# Two pore calcium channel protein 1 (TPC1), Arabidopsis thaliana [Q94KI8]

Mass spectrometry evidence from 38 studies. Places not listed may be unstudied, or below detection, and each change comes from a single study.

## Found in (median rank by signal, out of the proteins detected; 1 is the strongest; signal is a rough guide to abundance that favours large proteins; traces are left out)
root [no. 1300 of 5700 (6 studies, 1000 to 1900)]
leaf epidermis (Arabidopsis thaliana with Fusarium graminearum) [no. 1000 of 3600 (1 study)]
rosette [no. 1400 of 4600 (2 studies, 1200 to 1600)]
shoot [no. 1500 of 4400 (5 studies, 1100 to 2400)]
leaf [no. 1300 of 2900 (4 studies, 1100 to 1500)]
leaf epidermis [no. 1600 of 3700 (1 study)]
seedling [no. 1900 of 4900 (11 studies, middle half 1400 to 3500)]
cell suspension culture [no. 2000 of 4800 (1 study)]
seed [no. 3100 of 7800 (1 study)]
whole plant [no. 2500 of 4600 (5 studies, 1200 to 6600)]

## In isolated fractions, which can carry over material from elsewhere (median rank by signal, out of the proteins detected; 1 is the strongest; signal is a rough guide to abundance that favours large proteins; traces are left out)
root, plasma membrane [no. 150 of 4800 (1 study)]
leaf, Golgi apparatus [no. 140 of 730 (1 study)]
leaf, membranes [no. 340 of 2000 (2 studies)]
seed, polysomes [no. 1500 of 5300 (1 study)]

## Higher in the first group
pNHP1 line vs wild type — leaves of 28-day-old Arabidopsis thaliana plants — 4.2× (n=3)
pNHP2 line vs wild type — leaves of 28-day-old Arabidopsis thaliana plants — 4.8× (n=3)

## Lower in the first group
carbon starvation vs control with carbon, in atg7 knockout — Arabidopsis thaliana plants — 1.8× (n=4)

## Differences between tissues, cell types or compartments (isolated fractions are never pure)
purified trichomes vs trichome-depleted leaf — Arabidopsis thaliana — 6.4× higher (n=4)

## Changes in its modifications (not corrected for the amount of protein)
K349 ubiquitination (K-ε-GG) (Q94KI8): dexamethasone (10 µM, 6 h, VND7 induction) vs mock, in VND7-VP16-GR line — 10-day-old Arabidopsis thaliana seedlings — 2.1× higher (n=4)